## DDX3X – RNA helicase in Equus caballus [A0A3Q2I5E1]

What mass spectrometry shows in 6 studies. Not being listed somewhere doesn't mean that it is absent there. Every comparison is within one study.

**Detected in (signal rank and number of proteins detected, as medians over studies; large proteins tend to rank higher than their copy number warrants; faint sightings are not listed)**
myofibroblasts: rank 370 of 3200 (1 study)
articular cartilage: rank 630 of 3000 (1 study)
common digital extensor tendon: rank 800 of 3800 (1 study)
superficial digital flexor tendon: rank 980 of 4600 (1 study)
deep digital flexor tendon: rank 910 of 3900 (1 study)
synovial fluid: rank 420 of 670 (1 study)
endometrium: rank 880 of 2000 (1 study)
left atrium: rank 1600 of 4500 (1 study)
right atrium: rank 1700 of 4800 (1 study)
right ventricle: rank 1600 of 4600 (1 study)
left ventricle: rank 1700 of 4500 (1 study)